## Miraculin-like (LOC101262296) in Solanum lycopersicum

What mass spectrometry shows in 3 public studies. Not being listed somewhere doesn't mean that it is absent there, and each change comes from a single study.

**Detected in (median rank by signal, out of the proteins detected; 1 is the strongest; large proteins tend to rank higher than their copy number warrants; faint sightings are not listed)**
- leaf | no. 750 of 2100 (1 study)

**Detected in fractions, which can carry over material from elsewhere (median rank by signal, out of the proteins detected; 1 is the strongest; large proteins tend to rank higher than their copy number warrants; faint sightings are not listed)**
- leaf, apoplast | no. 140 of 520 (1 study)
- phloem exudate | no. 350 of 1900 (1 study)